Title: Mus musculus Clvs2 (Clavesin-2)

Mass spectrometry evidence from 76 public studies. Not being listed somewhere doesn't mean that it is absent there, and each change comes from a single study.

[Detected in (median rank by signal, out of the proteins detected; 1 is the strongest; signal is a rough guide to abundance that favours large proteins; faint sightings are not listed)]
  dentate gyrus | no. 970 of 4700 (1 study)
  midbrain | no. 2300 of 5100 (1 study)
  frontal cortex | no. 2100 of 4200 (1 study)
  oocytes | no. 2100 of 3600 (2 studies, 2000 to 2200)
  olfactory bulb | no. 2200 of 3600 (1 study)
  prefrontal cortex | no. 2900 of 6200 (3 studies, 2600 to 3600)
  ventral tegmental area | no. 2100 of 3200 (1 study)
  late 1-cell embryo | no. 2900 of 5200 (2 studies, 2800 to 2900)
  hippocampal CA pyramidal cell layer | no. 2400 of 3800 (1 study)
  dentate gyrus granule cell layer | no. 2500 of 3700 (1 study)
  late 2-cell embryo | no. 3000 of 5200 (2 studies, 2900 to 3000)
  hippocampus | no. 3100 of 5700 (18 studies, middle half 2100 to 3700)
  hypothalamus | no. 3300 of 6200 (4 studies, 1900 to 3600)
  MII oocytes | no. 3100 of 5200 (2 studies, 2900 to 3200)
  cortex | no. 3400 of 6700 (1 study)
  primary neurons | no. 4100 of 9200 (1 study)
  nucleus accumbens | no. 3300 of 5400 (1 study)
  brain | no. 3700 of 6800 (18 studies, middle half 3200 to 4400)
  cerebral cortex | no. 3700 of 6800 (7 studies, 2400 to 4400)
  striatum | no. 3500 of 5700 (5 studies, 2300 to 4700)
  liver | no. 3700 of 5900 (3 studies, 2500 to 7300)
  hippocampal neurons | no. 4700 of 8000 (1 study)
  thalamus | no. 5000 of 8800 (1 study)
  cortical neurons | no. 5100 of 8600 (1 study)

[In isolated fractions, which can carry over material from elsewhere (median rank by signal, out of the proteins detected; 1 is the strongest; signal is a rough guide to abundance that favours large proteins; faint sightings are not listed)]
  hippocampus, cytosol | no. 2100 of 7800 (1 study)

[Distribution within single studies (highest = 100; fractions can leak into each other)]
  brain 100, liver 27, kidney 18
  brain 100, large intestine 12

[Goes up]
  neural retina of mice at postnatal day 18 | rd10 (vehicle-treated) vs normal C57BL/6J | 2.2× (n=4)
  oocytes isolated from mouse ovaries | postnatal day 15 vs day 10 | 5.6× (n=6)
  sciatic nerve of C57BL/6J mice | 14-week-old vs 4-week-old females | 1.7× (n=3)

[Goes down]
  medium conditioned for 24 h by gonadal white adipose tissue adipocytes from high-fat-diet-fed mice | medium from Atg7 knockout adipocytes vs medium from wild type adipocytes, both on high-fat diet | 1.8× (n=4)
  CD11b-positive microglia isolated from cerebrum of mice | APP NL-G-F knock-in vs wild type, 12 months old | 2.8× (n=3)

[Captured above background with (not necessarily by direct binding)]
  streptavidin pull-downs from cortex of adult mice | Aldh1l1-TurboID astrocyte pull-down vs no-TurboID control pull-down | 2.6× (n=5)

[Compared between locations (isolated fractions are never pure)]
  Mus musculus | dorsal spinal cord vs dorsal root ganglia | 2.9× higher (n=6)
  Mus musculus | kidney vs brain | 5.5× lower (n=2)
  Mus musculus | liver vs brain | 3.7× lower (n=2)